## IKZF4 Zinc finger protein Eos, Homo sapiens

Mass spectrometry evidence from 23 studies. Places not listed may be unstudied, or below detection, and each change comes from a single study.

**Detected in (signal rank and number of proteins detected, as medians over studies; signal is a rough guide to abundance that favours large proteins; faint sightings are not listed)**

choroid plexus organoids: #2900 of 6300 (1 study)
skin: #2800 of 4700 (1 study)
peripheral blood leukemia cells: #3100 of 5500 (1 study)
cerebral organoids: #3700 of 6100 (1 study)
CD4+ T cells: #4300 of 7700 (2 studies, 4200 to 4400)
CD4+ CAR-T cells: #3500 of 5100 (1 study)
SEM cells: #5300 of 8100 (1 study)
A431 cells: #5300 of 7900 (1 study)
K562 cells: #5500 of 8200 (3 studies, 4600 to 5600)
1321N1 cells: #7500 of 11000 (1 study)

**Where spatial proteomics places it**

nucleus: NCI-H1568 cells, NCI-H2009 cells, iNeurons

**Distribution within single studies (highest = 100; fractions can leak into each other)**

haematopoietic and lymphoid cancer cell lines 100, stomach cancer cell lines 19, esophagus cancer cell lines 18, pancreas cancer cell lines 17, down to pleura cancer cell lines 7
BE-13 cells 100, DND-41 cells 86, COG-LL-332h cells 77, TALL-104 cells 75, down to Jurkat cells 10
fractions of neural stem cells: nucleus 100, whole 23, cytosol 10

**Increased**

day 7 of differentiation vs day 0 iPSCs — human Ff-I01 iPSCs differentiated into hepatocyte-like cells in 2D culture — 1.9x (n=3)
day 9 of differentiation vs day 0 iPSCs — human Ff-I01 iPSCs differentiated into hepatocyte-like cells in 2D culture — 1.8x (n=3)
day 11 of differentiation vs day 0 iPSCs — human Ff-I01 iPSCs differentiated into hepatocyte-like cells in 2D culture — 1.8x (n=3)
day 13 of differentiation vs day 0 iPSCs — human Ff-I01 iPSCs differentiated into hepatocyte-like cells in 2D culture — 2.8x (n=3)
day 17 of differentiation vs day 0 iPSCs — human Ff-I01 iPSCs differentiated into hepatocyte-like cells in 2D culture — 2.5x (n=2)

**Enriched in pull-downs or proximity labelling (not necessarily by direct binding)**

PLK1-3HA pull-down vs control pull-down — anti-HA pull-downs from human cultured cells arrested in mitosis with nocodazole and treated with BI-2536 — quantified only in PLK1-3HA (n=6)

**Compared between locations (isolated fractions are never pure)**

nucleus vs cytosol, resting cells — Homo sapiens CD4+ T cells — 18x higher (n=3)
nucleus vs whole cell input — human neural stem cells — 4x higher (n=4)
nucleus vs cytosol — human neural stem cells — 10x higher (n=4)

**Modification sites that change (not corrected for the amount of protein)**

S105 phosphorylation (Q9H2S9): kinase-dead DYRK1A(K188R)-SFB vs wild-type DYRK1A-SFB overexpression — human RPE-1 retinal pigment epithelial cells — 1.5x higher (n=4)
S491 phosphorylation (Q9H2S9): 4 days vs 0 min of differentiation — human pluripotent stem cells differentiating into cerebral organoids — 2.1x higher (n=4)
S491 phosphorylation (Q9H2S9): 8 days vs 0 min of differentiation — human pluripotent stem cells differentiating into cerebral organoids — 2.8x higher (n=4)
S81 phosphorylation (Q9H2S9): 10% serum (10 min) vs untreated — human cardiac myocytes (HCM) in culture — 3.9x higher (n=4)